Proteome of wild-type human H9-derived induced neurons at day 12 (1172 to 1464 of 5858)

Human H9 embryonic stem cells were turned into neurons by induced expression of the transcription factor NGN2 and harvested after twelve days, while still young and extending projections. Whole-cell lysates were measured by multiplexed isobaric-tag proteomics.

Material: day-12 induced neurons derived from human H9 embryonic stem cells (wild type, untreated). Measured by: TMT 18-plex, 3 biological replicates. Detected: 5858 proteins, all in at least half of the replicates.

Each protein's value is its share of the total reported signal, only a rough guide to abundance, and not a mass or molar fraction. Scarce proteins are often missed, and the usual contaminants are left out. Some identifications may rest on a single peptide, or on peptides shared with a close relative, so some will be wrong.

A-kinase anchor protein 8 (AKAP8): 0.023%; Cofilin-2 (CFL2): 0.023%; Poly(rC)-binding protein 3 (PCBP3): 0.023%; Tubulin beta-6 chain (TUBB6): 0.023%; Dihydrolipoyllysine-residue succinyltransferase component of 2-oxoglutarate dehydrogenase complex, mitochondrial (DLST): 0.023%; RNA cytosine C(5)-methyltransferase NSUN2 (NSUN2): 0.023%; Glia maturation factor beta (GMFB): 0.023%; Pleckstrin homology domain-containing family A member 6 (PLEKHA6): 0.023%; Transforming acidic coiled-coil-containing protein 2 (TACC2): 0.023%; Importin-5 (IPO5): 0.023%; Cytosol aminopeptidase (LAP3): 0.023%.
MOB kinase activator 1B (MOB1B): 0.023%; Guanine nucleotide-binding protein G(o) subunit alpha (GNAO1): 0.023%; Glycylpeptide N-tetradecanoyltransferase 1 (NMT1): 0.023%; SURP and G-patch domain-containing protein 2 (SUGP2): 0.023%; Adapter molecule crk (CRK): 0.023%; UBX domain-containing protein 1 (UBXN1): 0.023%; EF-hand domain-containing protein D2 (EFHD2): 0.023%; eIF5-mimic protein 2 (BZW1): 0.023%; RNA-binding protein Musashi homolog 2 (MSI2): 0.023%; 28 kDa heat- and acid-stable phosphoprotein (PDAP1): 0.023%; NFU1 iron-sulfur cluster scaffold homolog, mitochondrial (NFU1): 0.023%.
RalA-binding protein 1 (RALBP1): 0.023%; U4/U6.U5 tri-snRNP-associated protein 1 (SART1): 0.023%; Transgelin-2 (TAGLN2): 0.023%; CCR4-NOT transcription complex subunit 1 (CNOT1): 0.023%; Zinc finger CCCH domain-containing protein 7A (ZC3H7A): 0.023%; Superkiller complex protein 2 (SKIC2): 0.023%; Protein PALS2 (PALS2): 0.023%; 14 kDa phosphohistidine phosphatase (PHPT1): 0.023%; Serine/threonine-protein phosphatase 6 regulatory subunit 3 (PPP6R3): 0.023%; 3-ketoacyl-CoA thiolase, peroxisomal (ACAA1): 0.023%; Pre-mRNA-splicing factor SPF27 (BCAS2): 0.023%.
Peptidyl-prolyl cis-trans isomerase FKBP5 (FKBP5): 0.023%; Lactoylglutathione lyase (GLO1): 0.023%; Glutathione reductase, mitochondrial (GSR): 0.023%; Dolichyl-diphosphooligosaccharide--protein glycosyltransferase 48 kDa subunit (DDOST): 0.023%; TAR DNA-binding protein 43 (TARDBP): 0.023%; Eukaryotic translation initiation factor 4 gamma 3 (EIF4G3): 0.023%; PH-interacting protein (PHIP): 0.023%; Signal recognition particle subunit SRP68 (SRP68): 0.023%; Quinone oxidoreductase (CRYZ): 0.022%; Acyl-coenzyme A thioesterase 9, mitochondrial (ACOT9): 0.022%; THO complex subunit 4 (ALYREF): 0.022%.
SWI/SNF-related matrix-associated actin-dependent regulator of chromatin subfamily D member 2 (SMARCD2): 0.022%; Telomere-associated protein RIF1 (RIF1): 0.022%; Caspase-3 (CASP3): 0.022%; Pre-mRNA 3'-end-processing factor FIP1 (FIP1L1): 0.022%; Nuclear RNA export factor 1 (NXF1): 0.022%; Lysosome membrane protein 2 (SCARB2): 0.022%; Dedicator of cytokinesis protein 6 (DOCK6): 0.022%; Cyclin-dependent kinase 1 (CDK1): 0.022%; Contactin-2 (CNTN2): 0.022%; U6 snRNA-associated Sm-like protein LSm6 (LSM6): 0.022%; Actin-related protein 2/3 complex subunit 4 (ARPC4): 0.022%.
WD repeat-containing protein 47 (WDR47): 0.022%; Metastasis-associated protein MTA2 (MTA2): 0.022%; Activator of 90 kDa heat shock protein ATPase homolog 1 (AHSA1): 0.022%; Integrator complex subunit 13 (INTS13): 0.022%; U3 small nucleolar RNA-associated protein 14 homolog A (UTP14A): 0.022%; Oligoribonuclease, mitochondrial (REXO2): 0.022%; NBAS subunit of NRZ tethering complex (NBAS): 0.022%; Zinc finger protein ZPR1 (ZPR1): 0.022%; Protein scribble homolog (SCRIB): 0.022%; Cullin-1 (CUL1): 0.022%; RNA cytidine acetyltransferase (NAT10): 0.022%.
SURP and G-patch domain-containing protein 1 (SUGP1): 0.022%; Exportin-T (XPOT): 0.022%; Protocadherin Fat 3 (FAT3): 0.022%; RNA polymerase II-associated protein 3 (RPAP3): 0.022%; Procollagen galactosyltransferase 1 (COLGALT1): 0.022%; Bcl-2-associated transcription factor 1 (BCLAF1): 0.022%; Inactive tyrosine-protein kinase 7 (PTK7): 0.022%; N(G),N(G)-dimethylarginine dimethylaminohydrolase 1 (DDAH1): 0.022%; Actin-related protein 2/3 complex subunit 3 (ARPC3): 0.022%; Wings apart-like protein homolog (WAPL): 0.022%; MAP/microtubule affinity-regulating kinase 3 (MARK3): 0.022%.
NADH dehydrogenase [ubiquinone] flavoprotein 1, mitochondrial (NDUFV1): 0.022%; Zinc finger protein 385A (ZNF385A): 0.022%; Serine/threonine-protein phosphatase 1 regulatory subunit 10 (PPP1R10): 0.022%; V-type proton ATPase catalytic subunit A (ATP6V1A): 0.022%; Kinesin-like protein KIF1B (KIF1B): 0.022%; S-adenosylmethionine synthase isoform type-2 (MAT2A): 0.022%; Rab3 GTPase-activating protein non-catalytic subunit (RAB3GAP2): 0.022%; Calpain small subunit 1 (CAPNS1): 0.022%; Glycerophosphocholine phosphodiesterase GPCPD1 (GPCPD1): 0.022%; AT-rich interactive domain-containing protein 1A (ARID1A): 0.022%; 26S proteasome non-ATPase regulatory subunit 3 (PSMD3): 0.022%.
Cohesin subunit SA-2 (STAG2): 0.022%; TATA-binding protein-associated factor 2N (TAF15): 0.022%; Protein FAM107B (FAM107B): 0.022%; Ubiquitin-associated protein 2-like (UBAP2L): 0.021%; Aldehyde dehydrogenase family 3 member A2 (ALDH3A2): 0.021%; Rho-associated protein kinase 2 (ROCK2): 0.021%; Kinesin-like protein KIF21A (KIF21A): 0.021%; Lethal(3)malignant brain tumor-like protein 3 (L3MBTL3): 0.021%; 2,4-dienoyl-CoA reductase [(3E)-enoyl-CoA-producing], mitochondrial (DECR1): 0.021%; UBX domain-containing protein 7 (UBXN7): 0.021%; Clathrin light chain A (CLTA): 0.021%.
Pre-mRNA-processing factor 19 (PRPF19): 0.021%; Heterogeneous nuclear ribonucleoprotein H3 (HNRNPH3): 0.021%; NADH dehydrogenase [ubiquinone] flavoprotein 2, mitochondrial (NDUFV2): 0.021%; CCR4-NOT transcription complex subunit 3 (CNOT3): 0.021%; Alpha-N-acetylglucosaminidase (NAGLU): 0.021%; PHD finger protein 6 (PHF6): 0.021%; Band 4.1-like protein 1 (EPB41L1): 0.021%; Vacuolar protein sorting-associated protein 4B (VPS4B): 0.021%; RRP12-like protein (RRP12): 0.021%; Large ribosomal subunit protein bL9m (MRPL9): 0.021%; Calponin-2 (CNN2): 0.021%.
UTP--glucose-1-phosphate uridylyltransferase (UGP2): 0.021%; Chloride channel CLIC-like protein 1 (CLCC1): 0.021%; Neurexin-2 (NRXN2): 0.021%; U6 snRNA-associated Sm-like protein LSm4 (LSM4): 0.021%; Metaxin-2 (MTX2): 0.021%; Lysine-specific histone demethylase 1A (KDM1A): 0.021%; Scaffold protein ILK (ILK): 0.021%; Sodium/potassium-transporting ATPase subunit beta-1 (ATP1B1): 0.021%; Eukaryotic translation initiation factor 3 subunit H (EIF3H): 0.021%; Contactin-associated protein-like 2 (CNTNAP2): 0.021%; COP9 signalosome complex subunit 4 (COPS4): 0.021%.
116 kDa U5 small nuclear ribonucleoprotein component (EFTUD2): 0.021%; Histone-lysine N-methyltransferase EHMT1 (EHMT1): 0.021%; Adenosine kinase (ADK): 0.021%; V-type proton ATPase 116 kDa subunit a 1 (ATP6V0A1): 0.021%; Nuclear transcription factor Y subunit gamma (NFYC): 0.021%; Rho guanine nucleotide exchange factor 12 (ARHGEF12): 0.021%; Capping protein-inhibiting regulator of actin dynamics (CRACD): 0.021%; Ras-associated and pleckstrin homology domains-containing protein 1 (RAPH1): 0.021%; Peptidyl-prolyl cis-trans isomerase FKBP4 (FKBP4): 0.021%; Intermembrane lipid transfer protein VPS13C (VPS13C): 0.021%; Small ribosomal subunit protein mS31 (MRPS31): 0.021%.
Histone H1.10 (H1-10): 0.021%; Roundabout homolog 1 (ROBO1): 0.021%; Histone acetyltransferase KAT7 (KAT7): 0.021%; Golgin subfamily A member 4 (GOLGA4): 0.021%; Carboxypeptidase E (CPE): 0.021%; A-kinase anchor protein 8-like (AKAP8L): 0.021%; U6 snRNA-associated Sm-like protein LSm2 (LSM2): 0.021%; Alpha-ketoglutarate dehydrogenase component 4 (KGD4): 0.021%; Serine/threonine-protein kinase 3 (STK3): 0.021%; 2',3'-cyclic-nucleotide 3'-phosphodiesterase (CNP): 0.021%; Tubulin beta chain (TUBB): 0.021%.
NADPH--cytochrome P450 reductase (POR): 0.021%; Mevalonate kinase (MVK): 0.02%; Sterol carrier protein 2 (SCP2): 0.02%; Alpha-endosulfine (ENSA): 0.02%; [F-actin]-monooxygenase MICAL1 (MICAL1): 0.02%; Glypican-2 (GPC2): 0.02%; Solute carrier family 38 member 10 (SLC38A10): 0.02%; Copine-3 (CPNE3): 0.02%; DmX-like protein 2 (DMXL2): 0.02%; Regulator of nonsense transcripts 1 (UPF1): 0.02%; Ubiquitin carboxyl-terminal hydrolase 10 (USP10): 0.02%.
Lipopolysaccharide-responsive and beige-like anchor protein (LRBA): 0.02%; Profilin-2 (PFN2): 0.02%; Tryptophan--tRNA ligase, cytoplasmic (WARS1): 0.02%; SRA stem-loop-interacting RNA-binding protein, mitochondrial (SLIRP): 0.02%; Stathmin-3 (STMN3): 0.02%; 4'-phosphopantetheine phosphatase (PANK4): 0.02%; Ras GTPase-activating protein 1 (RASA1): 0.02%; Alpha-tubulin N-acetyltransferase 1 (ATAT1): 0.02%; Synaptojanin-1 (SYNJ1): 0.02%; EVI5-like protein (EVI5L): 0.02%; Dihydrolipoyl dehydrogenase, mitochondrial (DLD): 0.02%.
Histone-lysine N-methyltransferase EHMT2 (EHMT2): 0.02%; E3 ubiquitin-protein ligase TRIM33 (TRIM33): 0.02%; Enolase-phosphatase E1 (ENOPH1): 0.02%; SLIT-ROBO Rho GTPase-activating protein 3 (SRGAP3): 0.02%; Phosphoserine aminotransferase (PSAT1): 0.02%; Phosphoacetylglucosamine mutase (PGM3): 0.02%; High mobility group protein B2 (HMGB2): 0.02%; F8VWT9_HUMAN Probable E3 ubiquitin-protein ligase HECTD4 (HECTD4): 0.02%; von Willebrand factor A domain-containing protein 8 (VWA8): 0.02%; PDZ and LIM domain protein 3 (PDLIM3): 0.02%; Serine/arginine-rich splicing factor 9 (SRSF9): 0.02%.
Triacylglycerol hydrolase DDHD2 (DDHD2): 0.02%; Serine/threonine-protein phosphatase 2A catalytic subunit alpha isoform (PPP2CA): 0.02%; Galactocerebrosidase (GALC): 0.02%; Death-inducer obliterator 1 (DIDO1): 0.02%; Protein LYRIC (MTDH): 0.02%; RNA-binding protein 6 (RBM6): 0.02%; Ethylmalonyl-CoA decarboxylase (ECHDC1): 0.02%; Putative phospholipase B-like 2 (PLBD2): 0.02%; Glutamine--fructose-6-phosphate aminotransferase [isomerizing] 1 (GFPT1): 0.02%; NADH dehydrogenase [ubiquinone] 1 beta subcomplex subunit 5, mitochondrial (NDUFB5): 0.02%; Glutathione hydrolase 7 (GGT7): 0.02%.
Isovaleryl-CoA dehydrogenase, mitochondrial (IVD): 0.02%; Phosphomannomutase 2 (PMM2): 0.02%; Annexin A7 (ANXA7): 0.02%; Mannose-1-phosphate guanylyltransferase regulatory subunit alpha (GMPPA): 0.02%; Inositol hexakisphosphate and diphosphoinositol-pentakisphosphate kinase 2 (PPIP5K2): 0.02%; Thyroid receptor-interacting protein 11 (TRIP11): 0.02%; ATP-dependent RNA helicase DHX29 (DHX29): 0.02%; Cadherin-2 (CDH2): 0.02%; Protocadherin gamma-B6 (PCDHGB6): 0.02%; G-patch domain and KOW motifs-containing protein (GPKOW): 0.02%; Pre-mRNA-processing factor 17 (CDC40): 0.02%.
Cyclin-dependent kinase 5 (CDK5): 0.02%; Glutaredoxin-3 (GLRX3): 0.02%; NADPH:adrenodoxin oxidoreductase, mitochondrial (FDXR): 0.02%; KIF-binding protein (KIFBP): 0.02%; Large ribosomal subunit protein eL21 (RPL21): 0.02%; Zinc finger protein 532 (ZNF532): 0.02%; Protein DDI1 homolog 2 (DDI2): 0.02%; Ephrin-A5 (EFNA5): 0.02%; Protein diaphanous homolog 1 (DIAPH1): 0.02%; Glycogen phosphorylase, liver form (PYGL): 0.02%; Squalene synthase (FDFT1): 0.02%.
Pumilio homolog 3 (PUM3): 0.02%; Twinfilin-2 (TWF2): 0.02%; Serine/arginine-rich splicing factor 4 (SRSF4): 0.02%; Myosin regulatory light chain 12B (MYL12B): 0.02%; Polynucleotide 5'-hydroxyl-kinase NOL9 (NOL9): 0.019%; 26S proteasome non-ATPase regulatory subunit 10 (PSMD10): 0.019%; Lethal(2) giant larvae protein homolog 1 (LLGL1): 0.019%; Rho-associated protein kinase 1 (ROCK1): 0.019%; Tyrosine-protein phosphatase non-receptor type 23 (PTPN23): 0.019%; ATP-binding cassette sub-family F member 1 (ABCF1): 0.019%; Putative ATP-dependent RNA helicase DHX57 (DHX57): 0.019%.
Uridine 5'-monophosphate synthase (UMPS): 0.019%; Structural maintenance of chromosomes protein 6 (SMC6): 0.019%; Ribosome quality control complex subunit NEMF (NEMF): 0.019%; Delta(24)-sterol reductase (DHCR24): 0.019%; Protein arginine N-methyltransferase 1 (PRMT1): 0.019%; Syntaxin-1A (STX1A): 0.019%; CDGSH iron-sulfur domain-containing protein 1 (CISD1): 0.019%; Hamartin (TSC1): 0.019%; 26S proteasome regulatory subunit 10B (PSMC6): 0.019%; Protein SDA1 homolog (SDAD1): 0.019%; Ubiquitin-conjugating enzyme E2 variant 2 (UBE2V2): 0.019%.
3-hydroxyacyl-CoA dehydrogenase type-2 (HSD17B10): 0.019%; FAST kinase domain-containing protein 4 (TBRG4): 0.019%; Heat shock 70 kDa protein 13 (HSPA13): 0.019%; Beta-hexosaminidase subunit beta (HEXB): 0.019%; Annexin A6 (ANXA6): 0.019%; Coiled-coil domain-containing protein 12 (CCDC12): 0.019%; Branched-chain-amino-acid aminotransferase, mitochondrial (BCAT2): 0.019%; Serine/threonine-protein kinase PAK 4 (PAK4): 0.019%; Protein phosphatase 1G (PPM1G): 0.019%; Zinc finger CCCH domain-containing protein 4 (ZC3H4): 0.019%; Midasin (MDN1): 0.019%.
Nuclear pore complex protein Nup133 (NUP133): 0.019%; Coiled-coil domain-containing protein 50 (CCDC50): 0.019%; Pyruvate carboxylase, mitochondrial (PC): 0.019%; DNA methyltransferase 1-associated protein 1 (DMAP1): 0.019%; WD repeat domain phosphoinositide-interacting protein 2 (WIPI2): 0.019%; Anamorsin (CIAPIN1): 0.019%; Semaphorin-4C (SEMA4C): 0.019%; Striatin (STRN): 0.019%; 2-oxoadipate dehydrogenase complex component E1 (DHTKD1): 0.019%; Tyrosine-protein kinase BAZ1B (BAZ1B): 0.019%; Cytochrome b-c1 complex subunit 2, mitochondrial (UQCRC2): 0.019%.
Cysteine--tRNA ligase, cytoplasmic (CARS1): 0.019%; Scaffold attachment factor B2 (SAFB2): 0.019%; Malectin (MLEC): 0.019%; Calcineurin subunit B type 1 (PPP3R1): 0.019%; Transcription initiation factor IIB (GTF2B): 0.019%; M-phase phosphoprotein 6 (MPHOSPH6): 0.019%; Neurofilament heavy polypeptide (NEFH): 0.019%; Wolframin (WFS1): 0.019%; Mitochondrial carnitine/acylcarnitine carrier protein (SLC25A20): 0.019%; Exosome RNA helicase MTR4 (MTREX): 0.019%; Ribonuclease H2 subunit A (RNASEH2A): 0.019%.
Tubulin beta-2A chain (TUBB2A): 0.019%; DNA topoisomerase 2-alpha (TOP2A): 0.019%; G3V203_HUMAN 60S ribosomal protein L18 (RPL18): 0.019%; Aspartate aminotransferase, cytoplasmic (GOT1): 0.019%; RNA polymerase-associated protein CTR9 homolog (CTR9): 0.019%; Dynein light chain 1, cytoplasmic (DYNLL1): 0.019%; Voltage-dependent calcium channel subunit alpha-2/delta-1 (CACNA2D1): 0.019%; Protein FAM50A (FAM50A): 0.019%; E3 ubiquitin-protein ligase CBL-B (CBLB): 0.019%; Peptidyl-prolyl cis-trans isomerase-like 3 (PPIL3): 0.019%; Pericentriolar material 1 protein (PCM1): 0.019%.
NADH-cytochrome b5 reductase 1 (CYB5R1): 0.019%; RalBP1-associated Eps domain-containing protein 1 (REPS1): 0.019%; Laminin subunit alpha-1 (LAMA1): 0.019%; E3 ubiquitin-protein ligase BRE1A (RNF20): 0.019%; Visinin-like protein 1 (VSNL1): 0.019%; 3-phosphoinositide-dependent protein kinase 1 (PDPK1): 0.019%; Aspartate aminotransferase, mitochondrial (GOT2): 0.019%; U2 snRNP-associated SURP motif-containing protein (U2SURP): 0.019%; Rho GTPase-activating protein 32 (ARHGAP32): 0.019%; DNA polymerase zeta catalytic subunit (REV3L): 0.019%; Protein phosphatase 1 regulatory subunit 12A (PPP1R12A): 0.019%.
Synergin gamma (SYNRG): 0.019%; Phosphatidylinositide phosphatase SAC2 (INPP5F): 0.019%; Ras-related protein Rab-5B (RAB5B): 0.018%; Dolichol-phosphate mannosyltransferase subunit 1 (DPM1): 0.018%; Glutamine amidotransferase-like class 1 domain-containing protein 3, mitochondrial (GATD3): 0.018%; 26S proteasome non-ATPase regulatory subunit 7 (PSMD7): 0.018%; Semaphorin-6D (SEMA6D): 0.018%.